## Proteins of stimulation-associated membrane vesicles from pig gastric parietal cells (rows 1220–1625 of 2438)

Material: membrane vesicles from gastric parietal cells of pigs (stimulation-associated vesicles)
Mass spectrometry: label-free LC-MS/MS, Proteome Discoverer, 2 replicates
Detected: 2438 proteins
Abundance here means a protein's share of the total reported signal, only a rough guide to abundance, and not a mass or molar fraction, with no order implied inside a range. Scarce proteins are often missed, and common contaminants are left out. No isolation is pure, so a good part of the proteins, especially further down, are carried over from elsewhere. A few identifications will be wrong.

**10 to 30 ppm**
A0A075B7H9, Ig-like domain-containing protein
A0A075B7J0, Ig-like domain-containing protein
A0A287BMT4, Ig-like domain-containing protein
A0A8W4FEL9, Ig-like domain-containing protein
A0A8W4FJA1, Ig-like domain-containing protein
AAMDC, Mth938 domain-containing protein
ABCB1, ATP-binding cassette, sub-family B (MDR/TAP), member 1
ABCB6, ATP-binding cassette sub-family B member 6
ABCE1, ATP-binding cassette sub-family E member 1
ABHD12, Lysophosphatidylserine lipase ABHD12
ABHD14B, Putative protein-lysine deacylase ABHD14B
ABHD17B, Alpha/beta hydrolase domain-containing protein 17B
ABI1, Abl interactor 1
ACAT1, Acetyl-CoA acetyltransferase, mitochondrial
ACO1, Cytoplasmic aconitate hydratase
ACP2, Lysosomal acid phosphatase
ACSL5, Long-chain-fatty-acid--CoA ligase
ACTN1, F-actin cross-linking protein
ACTR1A, Beta-centractin
ADAM15, ADAM metallopeptidase domain 15
ADAM17, ADAM metallopeptidase domain 17
ADSS2, Adenylosuccinate synthetase isozyme 2
AIMP1, Aminoacyl tRNA synthetase complex interacting multifunctional protein 1
ALDH2, aldehyde dehydrogenase (NAD(+))
ALDOC, Fructose-bisphosphate aldolase
ANKRD22, Ankyrin repeat domain 22
ANO6, Anoctamin
ANP32A, Acidic leucine-rich nuclear phosphoprotein 32 family member
ANP32B, Acidic leucine-rich nuclear phosphoprotein 32 family member
AP1M1, AP-1 complex subunit mu-1
AP3B1, AP-3 complex subunit beta
APOR, Apolipoprotein R
APPL1, DCC-interacting protein 13-alpha
ARL1, ADP-ribosylation factor-like protein 1
ARSD, Arylsulfatase D
ASNS, Asparagine synthetase [glutamine-hydrolyzing]
ATL2, Atlastin GTPase 2
ATOX1, Copper transport protein ATOX1
ATP12A, Sodium/potassium-transporting ATPase subunit alpha
ATP2A3, Calcium-transporting ATPase
ATP5PF, ATP synthase peripheral stalk subunit F6, mitochondrial
ATP6AP2, Renin receptor
ATP6V1B2, Vacuolar proton pump subunit B
ATRN, Attractin
B3GALT4, Hexosyltransferase
B3GALT5, Hexosyltransferase
B3GALT6, Hexosyltransferase
B3GNT3, Hexosyltransferase
B4GALT5, Beta-1,4-galactosyltransferase 5
BAK1, Bcl-2 homologous antagonist/killer
BLVRB, Flavin reductase (NADPH)
BPI, Bactericidal permeability-increasing protein
BPNT1, 3'(2'),5'-bisphosphate nucleotidase 1
BRI3BP, BRI3 binding protein
C15H2orf72, Chromosome 15 C2orf72 homolog
C15H2orf88, Small membrane A-kinase anchor protein
C2CD5, C2 domain-containing protein 5
CA4, Carbonic anhydrase 4
CADM4, Cell adhesion molecule 4
CALD1, Caldesmon 1
CASD1, N-acetylneuraminate (7)9-O-acetyltransferase
CASP3, Caspase-3
CD2AP, CD2 associated protein
CD74, Ia antigen-associated invariant chain
CDC42SE1, CDC42 small effector protein 1
CERS2, sphingosine N-acyltransferase
CHCHD2, Coiled-coil-helix-coiled-coil-helix domain containing 2
CHID1, Chitinase domain-containing protein 1
CHMP1A, Charged multivesicular body protein 1A
CHMP2A, Charged multivesicular body protein 2A
CHMP5, Charged multivesicular body protein 5
CLCN3, Chloride channel protein
CLDND1, Claudin domain-containing protein 1
CLEC3B, C-type lectin domain family 3 member B
CLINT1, Clathrin interactor 1
CNBP, CCHC-type zinc finger nucleic acid binding protein
CNTFR, Ciliary neurotrophic factor receptor subunit alpha
COL6A1, Collagen alpha-1(VI) chain
COLEC12, Collectin-12
CORO1C, Coronin
CPOX, Oxygen-dependent coproporphyrinogen-III oxidase, mitochondrial
CPT2, Carnitine O-palmitoyltransferase 2, mitochondrial
CRYL1, Crystallin lambda 1
CRYM, Ketimine reductase mu-crystallin
CSGALNACT2, Hexosyltransferase
CSNK1G1, non-specific serine/threonine protein kinase
CTDSPL, protein-serine/threonine phosphatase
CTSB, Cathepsin B
CTTN, Src substrate cortactin
CYB5B, Cytochrome b5
DCTN1, Dynactin subunit 1
DCTN2, Dynactin subunit 2
DCXR, L-xylulose reductase
DDB1, DNA damage-binding protein 1
DDR, Tyrosine-protein kinase receptor
DDT, D-dopachrome decarboxylase
DDX39B, Spliceosome RNA helicase DDX39B
DDX3X, RNA helicase
DHRS1, Dehydrogenase/reductase 1
DHRS7B, Dehydrogenase/reductase SDR family member 7B
DHX9, ATP-dependent RNA helicase A
DIABLO, Diablo IAP-binding mitochondrial protein
DLD, Dihydrolipoyl dehydrogenase
DNAJC11, DnaJ homolog subfamily C member 11
DPM1, Dolichol-phosphate mannosyltransferase subunit 1
DPP4, Dipeptidyl peptidase 4
DYNLL1, Dynein light chain
ECHS1, Enoyl-CoA hydratase, mitochondrial
EDF1, Endothelial differentiation-related factor 1
EEF1D, Elongation factor 1-delta
EGF, Pro-epidermal growth factor
EIF2S1, Eukaryotic translation initiation factor 2 subunit 1
EIF3A, Eukaryotic translation initiation factor 3 subunit A
EIF3B, Eukaryotic translation initiation factor 3 subunit B
EIF3C, Eukaryotic translation initiation factor 3 subunit C
EIF3E, Eukaryotic translation initiation factor 3 subunit E
EIF3L, Eukaryotic translation initiation factor 3 subunit L
EIF4A2, RNA helicase
EIF5B, Eukaryotic translation initiation factor 5B
ENDOG, Endonuclease
ENPEP, Aminopeptidase
ENTPD4, nucleoside-triphosphate phosphatase
EPN1, Epsin 1
EPS8L2, Epidermal growth factor receptor kinase substrate 8-like protein 2
ERGIC3, Endoplasmic reticulum-Golgi intermediate compartment protein
ETFA, Electron transfer flavoprotein subunit alpha
ETFB, Electron transfer flavoprotein subunit beta
EXT1, Exostosin-1
EXT2, Exostosin glycosyltransferase 2
EXTL3, Exostosin-like 3
FABP4, Fatty acid-binding protein, adipocyte
FAM136A, Protein FAM136A
FAM174B, Family with sequence similarity 174 member B
FBN1, Fibrillin-1
FBXL20, F-box and leucine rich repeat protein 20
FDPS, Farnesyl pyrophosphate synthase
FGA, Fibrinogen alpha chain
FGG, Fibrinogen gamma chain
FHL2, Four and a half LIM domains 2
FKBP2, peptidylprolyl isomerase
FLRT3, Leucine-rich repeat transmembrane protein FLRT3
GALE, UDP-glucose 4-epimerase
GALK2, N-acetylgalactosamine kinase
GCN1, Stalled ribosome sensor GCN1
GDE1, Glycerophosphodiester phosphodiesterase 1
GFUS, GDP-L-fucose synthase
GK, glycerol kinase
GMPPB, Mannose-1-phosphate guanylyltransferase catalytic subunit beta
GNB4, G protein subunit beta 4
GNG10, Guanine nucleotide-binding protein subunit gamma
GNPTAB, N-acetylglucosamine-1-phosphotransferase subunits alpha/beta
GOLGB1, Golgin B1
GOLIM4, Golgi integral membrane protein 4
GPR155, G protein-coupled receptor 155
GSR, Glutathione reductase
H1-0, Histone H1.0
HACD3, Very-long-chain (3R)-3-hydroxyacyl-CoA dehydratase
HARS1, Histidine--tRNA ligase, cytoplasmic
HDGF, Heparin binding growth factor
HID1, HID1 domain containing
HMGCL, hydroxymethylglutaryl-CoA lyase
HNRNPA1, Heteroous nuclear ribonucleoprotein A1
HNRNPL, Heteroous nuclear ribonucleoprotein L
HP1BP3, Heterochromatin protein 1-binding protein 3
HRH2, Histamine H2 receptor
HSD17B11, Estradiol 17-beta-dehydrogenase 11
HSPE1, 10 kDa heat shock protein, mitochondrial
HTRA2, Serine protease HTRA2, mitochondrial
IER3IP1, Immediate early response 3-interacting protein 1
ILF3, Interleukin enhancer binding factor 3
ILK, Scaffold protein ILK
IMPA1, Inositol-1-monophosphatase
ITFG1, Integrin alpha FG-GAP repeat containing 1
ITGB3, Integrin beta
ITPR3, Inositol 1,4,5-trisphosphate receptor
JAK1, Tyrosine-protein kinase
KNG1, Thiol proteinase inhibitor
KYAT3, Kynurenine--oxoglutarate transaminase 3
LAMTOR5, Ragulator complex protein LAMTOR5
LARGE2, LARGE xylosyl- and glucuronyltransferase 2
LIMA1, LIM domain and actin-binding protein 1
LLGL2, LLGL scribble cell polarity complex component 2
LMTK2, Serine/threonine-protein kinase LMTK2
LOC100622780, Thymopoietin
LOC100624149, Eukaryotic translation initiation factor 2 subunit 3
LPL, Lipoprotein lipase
LRATD2, LRAT domain containing 2
LRRC8A, Volume-regulated anion channel subunit LRRC8A
MACROD1, Mono-ADP ribosylhydrolase 1
MAOB, Amine oxidase [flavin-containing] B
MAPK3, Mitogen-activated protein kinase
MAPRE1, Microtubule-associated protein RP/EB family member 1
MARCKSL1, MARCKS-related protein
MARS1, Methionine--tRNA ligase, cytoplasmic
MARVELD1, MARVEL domain containing 1
MBOAT7, Leukocyte receptor cluster member 4
MFN2, Mitofusin 2
MGAT5, alpha-1,6-mannosyl-glycoprotein 6-beta-N-acetylglucosaminyltransferase
MGST1, Microsomal glutathione S-transferase 1
MLPH, Melanophilin
MRC1, Macrophage mannose receptor 1
MRI1, Methylthioribose-1-phosphate isomerase
MST1R, Macrophage-stimulating protein receptor
MT-ND1, NADH-ubiquinone oxidoreductase chain 1
MT-ND2, NADH-ubiquinone oxidoreductase chain 2
MTDH, Metadherin
MTHFD1, C-1-tetrahydrofolate synthase, cytoplasmic
MTX1, Metaxin-1
MYO1B, Unconventional myosin-Ib
MYO6, Unconventional myosin-VI
NACA, Nascent polypeptide associated complex subunit alpha
NAP1L4, Nucleosome assembly protein 1 like 4
NAPG, Gamma-soluble NSF attachment protein
NCLN, BOS complex subunit NCLN
NDST2, [heparan sulfate]-glucosamine N-sulfotransferase
NDUFA10, NADH dehydrogenase [ubiquinone] 1 alpha subcomplex subunit 10, mitochondrial
NDUFA11, NADH dehydrogenase [ubiquinone] 1 alpha subcomplex subunit 11
NDUFA12, NADH dehydrogenase [ubiquinone] 1 alpha subcomplex subunit 12
NDUFS7, NADH dehydrogenase [ubiquinone] iron-sulfur protein 7, mitochondrial
NDUFV2, NADH dehydrogenase [ubiquinone] flavoprotein 2, mitochondrial
NF2, Merlin
NIPSNAP2, Nipsnap homolog 2
NIT2, Omega-amidase NIT2
NME1, Nucleoside diphosphate kinase
OLFML3, Olfactomedin like 3
OSBP, Oxysterol-binding protein
OSTF1, Osteoclast-stimulating factor 1
P15983, SLA class II histocompatibility antigen, DQ haplotype D beta chain
PAFAH1B1, Platelet-activating factor acetylhydrolase IB subunit alpha
PAK2, non-specific serine/threonine protein kinase
PAPSS1, Bifunctional 3'-phosphoadenosine 5'-phosphosulfate synthase 1
PCMT1, Protein-L-isoaspartate O-methyltransferase
PCNA, DNA sliding clamp PCNA
PDCD10, Programmed cell death protein 10
PDGFRB, Platelet-derived growth factor receptor beta
PEF1, Peflin
PGLS, 6-phosphogluconolactonase
PHPT1, 14 kDa phosphohistidine phosphatase
PIK3C2G, Phosphatidylinositol-4-phosphate 3-kinase catalytic subunit type 2 gamma
PITPNB, Phosphatidylinositol transfer protein beta isoform
PLCB4, 1-phosphatidylinositol 4,5-bisphosphate phosphodiesterase
PLD3, 5'-3' exonuclease PLD3
PLEKHA6, Pleckstrin homology domain containing A6
PLLP, Plasmolipin
PLS1, Plastin 1
PLXDC2, Plexin domain containing 2
PLXNA1, Plexin-A1
PNP, Purine nucleoside phosphorylase
PODXL, Podocalyxin
PPP1CA, Serine/threonine-protein phosphatase
PPP2CB, Serine/threonine-protein phosphatase
PREB, Prolactin regulatory element-binding protein
PRKCB_tv2, Protein kinase C
PROCR, Protein C receptor
PRRT1B, Proline rich transmembrane protein 1B
PRSS8, Serine protease 8
PSEN1, Presenilin
PSMA1, Proteasome subunit alpha type
PSMA2, Proteasome subunit alpha type
PSMA4, Proteasome subunit alpha type
PSMA5, Proteasome subunit alpha type
PSMB4, Proteasome subunit beta
PSMC1, 26S proteasome regulatory subunit 4
PSMC5, 26S proteasome regulatory subunit 8
PSMD1, 26S proteasome non-ATPase regulatory subunit 1
PSMD11, 26S proteasome non-ATPase regulatory subunit 11
PSMD13, 26S proteasome non-ATPase regulatory subunit 13
PSMD8, 26S proteasome non-ATPase regulatory subunit 8
PSMD9, 26S proteasome non-ATPase regulatory subunit 9
PSME2, Proteasome activator complex subunit 2
PTGER3, Prostaglandin E2 receptor EP3 subtype
PTGES2, Prostaglandin E synthase 2
PTGR2, Prostaglandin reductase 2
PTGS1, Prostaglandin G/H synthase 1
PTMS, Parathymosin
PTPA, Serine/threonine-protein phosphatase 2A activator
PTPRG, Receptor-type tyrosine-protein phosphatase gamma
PTPRK, Receptor-type tyrosine-protein phosphatase kappa
PTTG1IP, PTTG1 interacting protein
PYCR3, Pyrroline-5-carboxylate reductase
PYGL, Alpha-1,4 glucan phosphorylase
RAB19, Ras-related protein Rab-19
RAB29, Ras-related protein Rab
RAB33B, small monomeric GTPase
RAB3A, Ras-related protein Rab-3A
RAB3C, Ras-related protein Rab-3
RAB9A, small monomeric GTPase
RALY, RALY heteroous nuclear ribonucleoprotein
RBMX, RNA binding motif protein X-linked
RETSAT, All-trans-retinol 13,14-reductase
REXO2, Oligoribonuclease, mitochondrial
RFFL, RING-type E3 ubiquitin transferase
RHEB, GTP-binding protein Rheb
RHOC, Ras homolog family member C
RNH1, Ribonuclease inhibitor
RPL34, Large ribosomal subunit protein eL34
RPL36, 60S ribosomal protein L36
RPL9, Large ribosomal subunit protein uL6
RPS17, Small ribosomal subunit protein eS17
RPS21, Small ribosomal subunit protein eS21
RPS29, Small ribosomal subunit protein uS14
RPS7, 40S ribosomal protein S7
RRAGD, Ras-related GTP-binding protein
RSU1, Ras suppressor protein 1
RTRAF, RNA transcription, translation and transport factor protein
RUVBL2, RuvB-like helicase
SAR1B, Small COPII coat GTPase SAR1B
SDC2, Syndecan
SDHD, Succinate dehydrogenase [ubiquinone] cytochrome b small subunit, mitochondrial
SEC13, Protein SEC13 homolog
SEC23A, Protein transport protein SEC23
SEC63, Translocation protein SEC63 homolog
SERINC1, Serine incorporator 1
SERPINA1, Alpha-1-antitrypsin
SERPINC1, Antithrombin-III
SGCE, Epsilon-sarcoglycan
SGMS1, Phosphatidylcholine:ceramide cholinephosphotransferase 1
SH3GLB2, Endophilin-B2
SKP1, S-phase kinase-associated protein 1
SLC11A2, Solute carrier family 11 member 2
SLC12A4, K-Cl cotransporter
SLC1A2, Amino acid transporter
SLC1A3, Amino acid transporter
SLC1A4, Amino acid transporter
SLC22A3, Solute carrier family 22 member 3
SLC23A2, Solute carrier family 23 member 2
SLC25A1, Tricarboxylate transport protein, mitochondrial
SLC25A46, Mitochondrial outer membrane protein SLC25A46
SLC26A2, Sulfate transporter
SLC27A4, Arachidonate--CoA ligase
SLC29A1, Solute carrier family 29 member 1
SLC2A13, Proton myo-inositol cotransporter
SLC30A6, Zinc transporter 6
SLC30A7, Zinc transporter
SLC35C1, GDP-fucose transporter 1 isoform a
SLC38A5, Sodium-coupled neutral amino acid transporter 5
SLC7A1, Cationic amino acid transporter-1
SLC9A8, Sodium/hydrogen exchanger
SLCO2A1, Solute carrier organic anion transporter family member
SNX9, Sorting nexin
SOD2, Superoxide dismutase
SPECC1, Sperm antigen with calponin homology and coiled-coil domains 1
SPINT2, Kunitz-type protease inhibitor 2
SPR, Sepiapterin reductase
SRPRA, SRP receptor subunit alpha
SSR4, Translocon-associated protein subunit delta
STAT1, Signal transducer and activator of transcription
STK16, Serine/threonine-protein kinase 16
STX6, Syntaxin 6
STXBP1, Syntaxin-binding protein 1
SUCLG1, Succinate--CoA ligase
SUCLG2, Succinate--CoA ligase [GDP-forming] subunit beta, mitochondrial
SURF1, SURF1-like protein
SYTL2, Synaptotagmin-like protein 2
SYTL5, Synaptotagmin-like protein 5
TAOK3, Serine/threonine-protein kinase TAO3
TES, Testin
TIMM13, Mitochondrial import inner membrane translocase subunit
TIMM50, Mitochondrial import inner membrane translocase subunit TIM50
TJP3, Tight junction protein 3
TMA7, Translation machinery associated 7 homolog
TMCO1, Calcium load-activated calcium channel
TMCO3, Transmembrane and coiled-coil domains 3
TMED5, Transmembrane p24 trafficking protein 5
TMEM11, Transmembrane protein 11
TMEM120A, Transmembrane protein 120A
TMEM181, Transmembrane protein 181
TMEM214, Transmembrane protein 214
TMEM238, Transmembrane protein 238
TMEM245, Alpha-catulin
TMEM43, Transmembrane protein 43
TMEM87B, Transmembrane protein 87B
TMEM94, Transmembrane protein 94
TMEM9B, TMEM9 domain family member B
TMOD3, Tropomodulin 3
TMPRSS2, Transmembrane protease serine 2
TOLLIP, Toll-interacting protein
TOMM22, Mitochondrial import receptor subunit TOM22 homolog
TOMM40, Translocase of outer mitochondrial membrane 40
TPD52L2, TPD52 like 2
TPM2, Tropomyosin alpha-4 chain
TPST1, Protein-tyrosine sulfotransferase
TRIM50, E3 ubiquitin-protein ligase TRIM50
TSPAN6, Tetraspanin
TUFM, Elongation factor Tu
TWF1, Twinfilin-1
TXNDC17, Thioredoxin domain-containing protein 17
TXNDC5, Thioredoxin domain-containing protein 5
TXNL1, Thioredoxin-like protein 1
UBE2D3, Ubiquitin conjugating enzyme E2 D3
UFM1, Ubiquitin-fold modifier 1
UGP2, UTP--glucose-1-phosphate uridylyltransferase
USP46, Ubiquitin carboxyl-terminal hydrolase 46
USP5, Ubiquitin carboxyl-terminal hydrolase 5
VANGL1, Vang-like protein
VASP, Vasodilator-stimulated phosphoprotein
VIL1, Villin-1
VPS29, Vacuolar protein sorting-associated protein 29
VPS45, Vacuolar protein sorting-associated protein 45
VPS4A, vesicle-fusing ATPase
VTI1B, Vesicle transport through interaction with t-SNAREs homolog 1B
WASF2, Wiskott-Aldrich syndrome protein family member
XXYLT1, Xyloside xylosyltransferase 1
ZDHHC17, Palmitoyltransferase
ZDHHC20, Palmitoyltransferase
ZDHHC3, Palmitoyltransferase